## SAOUHSC_01317, NERD domain-containing protein, Staphylococcus aureus

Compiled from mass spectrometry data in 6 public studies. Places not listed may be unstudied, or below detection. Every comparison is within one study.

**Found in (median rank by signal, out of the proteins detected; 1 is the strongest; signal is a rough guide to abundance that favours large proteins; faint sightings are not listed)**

  cultured cells [rank 560 of 1500 (6 studies, 200 to 720)]

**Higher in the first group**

  ciprofloxacin-resistant Staphylococcus aureus (strain NCTC 8325 background); A549 cell infection environment vs TSB medium: 2.1× (n=3)
  ciprofloxacin-sensitive Staphylococcus aureus (strain NCTC 8325 background); A549 cell infection environment vs TSB medium: 2.2× (n=3)

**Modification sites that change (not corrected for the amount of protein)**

  S261 phosphorylation (Q2FYV7): Staphylococcus aureus NCTC 8325 cells; acidic pH 5.5 vs pH 7.4, wild type: 2.4× lower (n=4)